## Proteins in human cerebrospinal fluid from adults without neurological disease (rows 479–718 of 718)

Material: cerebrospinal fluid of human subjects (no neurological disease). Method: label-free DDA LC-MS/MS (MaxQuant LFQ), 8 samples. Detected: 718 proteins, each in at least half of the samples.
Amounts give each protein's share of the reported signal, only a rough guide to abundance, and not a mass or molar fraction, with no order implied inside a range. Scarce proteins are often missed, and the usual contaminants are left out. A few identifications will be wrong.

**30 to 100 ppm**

CACHD1
CBLN3
CNTFR
COTL1
EPHA5
GOLIM4
IGHD
MAG
MAN1C1
ROBO1
SERPINE2

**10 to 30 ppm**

ADA2
ADAM10
ADAM9
ADAMTS4
ADGRB1
ADGRL1
ADM
ANG
ANGPTL7
AP2B1
ATP5F1B
B3GALNT1
BGN
C1QTNF4
CACNA2D2
CALB1
CALY
CAMK2A
CAMK2B
CARTPT
CBLN1
CBLN4
CCK
CCN2
CD109
CD200
CD248
CD5L
CDH10
CDH11
CEMIP
CFL1
CHAD
CHRD
CHST10
CHST15
CLN5
CLSTN2
CNTN3
CNTN4
CNTN6
COL6A2
CPN1
CTSC
CTSO
CXCL12
CYTL1
DDAH1
DIPK1C
DNER
DSC2
DYNLL2/DYNLL1
EPHA7
EPHB6
ERAP1
F13A1
FABP5
FAIM2
FAM20C
FGFR3
FOLR2/FOLR3
FRRS1L
FSTL3
FSTL5
FXYD6
GAA
GALNT6
GALNT7
GAP43
GDF11
GGCT
GNS
GPNMB
H4C1
HAVCR2
HS6ST3
HSPA13
HSPD1
ICAM2
IGFBP3
IGHV3-49
IGHV3-7/IGHV3-21/IGHV3-48/…
IGHV4-38-2/IGHV4-30-4/IGHV4-61/…
IGHV5-51
IGLON5
IGLV1-47/IGLV1-44
IGLV3-25/IGLV3-27/IGLV3-16
IGSF21
KLK11
LAIR1
LAMB1
LAMB2
LAMC1
LEP
LFNG
LMAN1
LRP11
MASP1
MB
METRNL
MFGE8
MGAT1
MLEC
MSLN
MXRA8
NAGLU
NLGN1
NLGN2
NPEPPS
NRP1
NRP2
NSG1
NTNG1
NUTF2
OSCAR
PCDH10
PCDH17
PCDH7
PCDH9
PCMT1
PCSK2
PLOD1
PLXNB1
PODXL2
PPIC
PROZ
PTN
PTPRK
PTPRR
PVR
RTN4RL1
SAA1
SELENOM
SELL
SEMA3B
SERPINA10
SFRP4
SLC38A10
SLC39A10
SLC5A5
SLITRK5
SNED1
SORCS1
ST8SIA3
STC2
TAFA1
TAFA2
TGOLN2
TIMP4
TMEM132C
TNR
VIM
VSIG4
VSTM2B
VWF
XXYLT1
XYLT1
YWHAE

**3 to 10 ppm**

ABHD14A
ABI3BP
ACHE
ACYP2
ADAM11
ADAM15
ADAMDEC1
ADAMTS8
ADGRB3
ANGPTL2/ANGPTL1
APOF
BCAM
BSG
C4BPA
CACNA2D3
COL14A1
COL16A1
COMP
CPM
CSPG4
DSG2
ELN
EPHA10
F11
F13B
FSCN1
GALNT10
H2AC14/H2AC12/H2AJ/…
HPRT1
HSPA9
IGHV3-72
IL1RAP
IMPA1
ISLR2
LRTM2
MAN1B1
MANEAL
MDGA1
MDH2
MRC2
MSTN
MYOC
NENF
NOTCH3
OLFM2
PCDH8
PDGFRB
PDIA6
PGRMC1
PILRA
PLBD2
PLOD3
PLXNB3
PRDX6
PTPRF
QSOX2
ROBO4
S100B
SCN3B
SDCBP
SLC39A12
SNCG
SRPX
SSC5D
ST6GALNAC1
TFRC
TMED7
TPBG

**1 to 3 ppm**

ARSA
FAM171A1
GASK1A